Title: ENTPD1 – Ectonucleoside triphosphate diphosphohydrolase 1, Bos taurus [O18956]

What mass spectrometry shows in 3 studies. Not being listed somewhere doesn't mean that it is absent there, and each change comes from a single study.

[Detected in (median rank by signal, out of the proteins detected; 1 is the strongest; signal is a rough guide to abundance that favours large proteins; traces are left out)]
• sperm [#840 of 2100 (2 studies, 710 to 970)]
• myoblasts [#2100 of 4800 (1 study)]

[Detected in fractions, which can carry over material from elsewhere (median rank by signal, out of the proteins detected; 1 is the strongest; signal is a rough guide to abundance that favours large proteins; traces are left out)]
• seminal plasma, extracellular vesicles [#300 of 1800 (1 study)]

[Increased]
• conventional differentiation medium vs undifferentiated myoblasts in myoblast medium — primary bovine myoblast lines derived from skeletal muscle and expanded in culture — 4.2x (n=2)